**Alpha-mannosidase (Man2a2) in Rattus norvegicus [A0A0G2JWG1]**

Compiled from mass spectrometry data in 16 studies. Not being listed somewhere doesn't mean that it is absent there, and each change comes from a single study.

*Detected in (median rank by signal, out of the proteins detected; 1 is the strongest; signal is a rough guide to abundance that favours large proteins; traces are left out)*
cerebrospinal fluid | no. 500 of 990 (1 study)
skeletal muscle | no. 1400 of 3400 (1 study)
neurointermediate lobe of pituitary | no. 2300 of 7400 (2 studies, 2000 to 2600)
testis | no. 2000 of 5600 (1 study)
left atrium | no. 2700 of 5600 (1 study)
right atrium | no. 2800 of 5700 (1 study)
R28 cells | no. 2400 of 4200 (1 study)
kidney | no. 3100 of 5100 (1 study)
spinal cord | no. 3900 of 6900 (2 studies, 3800 to 4100)
hippocampus | no. 4300 of 8000 (3 studies, 3300 to 5200)
INS-1E cells | no. 5100 of 10000 (1 study)
frontal cortex | no. 4300 of 6700 (1 study)
lung | no. 4800 of 7600 (2 studies, 3100 to 6600)
bone marrow mesenchymal stromal cells | no. 4800 of 7300 (1 study)

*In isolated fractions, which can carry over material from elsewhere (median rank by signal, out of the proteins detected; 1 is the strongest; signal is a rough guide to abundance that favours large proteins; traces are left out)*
L6 myoblasts, membranes | no. 570 of 6200 (1 study)

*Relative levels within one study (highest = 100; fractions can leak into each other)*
left atrium 100, right atrium 87, left ventricle 32, right ventricle 30
skeletal muscle 100, testis 74, kidney 35, lung 34
fractions of INS-1E cells: membranes 100, nucleus 45, whole 42

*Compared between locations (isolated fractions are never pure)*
membrane fraction vs total lysate — Rattus norvegicus INS-1E cells — 1.9x higher (n=3)
left atrium vs left ventricle — heart tissue of rats — 3.1x higher (n=3)
right atrium vs right ventricle — heart tissue of rats — 2.9x higher (n=3)
leg muscle vs kidney — Rattus norvegicus — 3.1x higher (n=4)
testis vs kidney — Rattus norvegicus — 2.2x higher (n=4)